== Gbp5 (Guanylate binding protein 5), Rattus norvegicus ==

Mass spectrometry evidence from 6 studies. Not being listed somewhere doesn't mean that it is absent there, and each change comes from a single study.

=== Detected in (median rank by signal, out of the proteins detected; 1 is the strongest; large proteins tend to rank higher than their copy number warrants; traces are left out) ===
- thymus	rank 2400 of 3800 (1 study)
- heart	rank 4200 of 6500 (2 studies, 3800 to 4600)

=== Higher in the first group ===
- LPS-induced septic shock vs saline control [left ventricle of heart of adult male Wistar rats]: 4.1x (n=6)
- NHE6 knockout vs wild type [hippocampus of 8.5-month-old male rats]: 1.5x (n=7)

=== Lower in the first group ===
- dexamethasone vs untreated, both at 24 h [primary liver sinusoidal endothelial cells from male Sprague Dawley rats, cultured on collagen]: 2.4x (n=3)
- dexamethasone plus IL-1β vs IL-1β alone, at 24 h [primary liver sinusoidal endothelial cells from male Sprague Dawley rats, cultured on collagen]: 2.3x (n=3)